Non-selective voltage-gated ion channel VDAC3 (VDAC3) in Bos taurus [Q9MZ13]

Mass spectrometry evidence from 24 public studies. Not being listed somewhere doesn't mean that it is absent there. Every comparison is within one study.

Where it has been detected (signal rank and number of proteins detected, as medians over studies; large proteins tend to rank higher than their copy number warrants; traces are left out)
sperm — rank 28 of 1700 (3 studies, 21 to 44)
myoblasts — rank 200 of 4800 (1 study)
embryo — rank 160 of 1700 (1 study)
blastocyst — rank 180 of 2200 (2 studies, 110 to 260)
anterior pituitary — rank 280 of 3800 (1 study)
8-12 cell embryo — rank 200 of 1600 (1 study)
4-6 cell embryo — rank 220 of 1600 (1 study)
cumulus cells — rank 410 of 2100 (1 study)
liver — rank 240 of 720 (1 study)
oocytes — rank 260 of 700 (2 studies, 200 to 320)
longissimus thoracis muscle — rank 260 of 600 (1 study)
granulosa cells — rank 670 of 4100 (1 study)
kidney — rank 950 of 5200 (1 study)
milk somatic cells — rank 580 of 1500 (1 study)
skeletal muscle — rank 470 of 940 (1 study)
corpus luteum — rank 800 of 1700 (1 study)
endometrial epithelial cells — rank 830 of 1700 (1 study)
rumen epithelium — rank 1200 of 3000 (1 study)
testis — rank 1800 of 4400 (1 study)

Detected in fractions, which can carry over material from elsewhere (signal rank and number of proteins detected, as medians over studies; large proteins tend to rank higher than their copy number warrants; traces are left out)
heart, mitochondria — rank 160 of 3500 (1 study)
lens cortex, insoluble fraction — rank 210 of 1200 (1 study)
oviduct, decellularized extracellular matrix — rank 620 of 2500 (1 study)

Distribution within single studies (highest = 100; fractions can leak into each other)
oviduct decellularized extracellular matrix 100, endometrium decellularized extracellular matrix 56, ovarian cortex decellularized extracellular matrix 55, ovarian medulla decellularized extracellular matrix 35

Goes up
corpus luteum of German Fleckvieh dairy cows | pregnancy month 1-2 vs estrous cycle day 8-12 | 2x (n=8)
primary bovine myoblast lines derived from skeletal muscle and expanded in culture | conventional differentiation medium vs undifferentiated myoblasts in myoblast medium | 2.4x (n=2)

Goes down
corpus luteum of German Fleckvieh dairy cows | estrous cycle day 3-4 vs day 1-2 | 2.1x (n=8)

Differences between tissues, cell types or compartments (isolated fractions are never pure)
Bos taurus decellularized extracellular matrix | endometrium vs oviduct | 1.8x lower (n=10)
insoluble fraction of lens cortex fiber cells from bovine lenses | outer cortex region 1 vs outer cortex region 2 | 1.7x lower (n=4)
insoluble fraction of lens cortex fiber cells from bovine lenses | outer cortex region 2 vs inner cortex | 150x higher (n=4)
Bos taurus decellularized extracellular matrix | ovarian cortex vs ovarian medulla | 1.6x higher (n=10)